Drosophila melanogaster Uncharacterized protein, isoform A (CG5134)

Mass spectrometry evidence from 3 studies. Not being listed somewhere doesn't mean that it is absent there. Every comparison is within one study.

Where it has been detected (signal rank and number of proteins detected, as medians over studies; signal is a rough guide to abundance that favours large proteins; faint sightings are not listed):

* testis	no. 2800 of 5700 (1 study)

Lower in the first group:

* POLγ exonuclease-deficient mtDNA mutator vs tamas wild-type control — fat body of third instar Drosophila melanogaster larvae — 4.2-fold (n=4)
* P. entomophila infection (6 h) vs uninfected — dissected guts of adult male Drosophila melanogaster — 1.6-fold (n=5)
* P. entomophila infection (16 h) vs uninfected — dissected guts of adult male Drosophila melanogaster — 2.4-fold (n=5)
* P. entomophila infection (16 h) vs uninfected — dissected guts of adult female Drosophila melanogaster — 4.3-fold (n=5)